# Canis lupus PSME2 (Proteasome activator subunit 2) [F1PD77]

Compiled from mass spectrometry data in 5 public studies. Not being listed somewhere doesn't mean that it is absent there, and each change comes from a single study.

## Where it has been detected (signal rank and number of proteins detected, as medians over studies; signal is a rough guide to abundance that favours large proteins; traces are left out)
mammary tumor; rank 510 of 2000 (1 study)
endothelial colony-forming cells; rank 2700 of 7200 (1 study)

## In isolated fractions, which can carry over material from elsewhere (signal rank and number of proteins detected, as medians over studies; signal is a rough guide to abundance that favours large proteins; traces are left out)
duodenum, mucus; rank 330 of 3300 (1 study)
jejunum, mucus; rank 340 of 3500 (1 study)
ileum, mucus; rank 460 of 3100 (1 study)
proximal colon, mucus; rank 470 of 3200 (1 study)
distal colon, mucus; rank 620 of 3600 (1 study)

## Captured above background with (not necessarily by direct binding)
claudin 7 pull-down vs GFP alone — anti-GFP pull-downs from MDCK-C7 cells expressing tagged human claudins or GFP — 2.4-fold (n=4)
Pals1-APEX2-EGFP with H2O2 (0 min) vs no-peroxide control — streptavidin pull-downs of APEX2 proximity-labelled proteins from MDCK-II cells — 8.5-fold (n=3)